Schizosaccharomyces pombe cwf17 Pre-mRNA-splicing factor cwf17

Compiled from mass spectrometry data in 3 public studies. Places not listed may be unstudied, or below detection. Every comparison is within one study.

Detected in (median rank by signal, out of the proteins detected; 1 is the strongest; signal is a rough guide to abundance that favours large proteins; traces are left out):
- cultured cells: no. 1600 of 3000 (2 studies, 1600 to 1700)

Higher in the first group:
- phosphate-free medium for 12 h vs before starvation, in Schizosaccharomyces pombe whole-cell lysates: 1.4x
- phosphate-free medium for 24 h vs before starvation, in Schizosaccharomyces pombe whole-cell lysates: 1.3x